## MBNL1 (Muscleblind like splicing regulator 1), Chlorocebus sabaeus [A0A0D9RHP8]

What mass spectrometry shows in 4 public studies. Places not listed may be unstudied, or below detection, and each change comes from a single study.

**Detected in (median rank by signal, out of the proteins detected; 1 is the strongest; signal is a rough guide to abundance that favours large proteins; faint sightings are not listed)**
COS-7 cells | rank 1700 of 7900 (1 study)
Vero E6 cells (Chlorocebus sabaeus with Severe acute respiratory syndrome coronavirus 2) | rank 2300 of 4400 (3 studies, 1300 to 2800)
Vero E6 cells | rank 2600 of 5100 (2 studies, 2400 to 2800)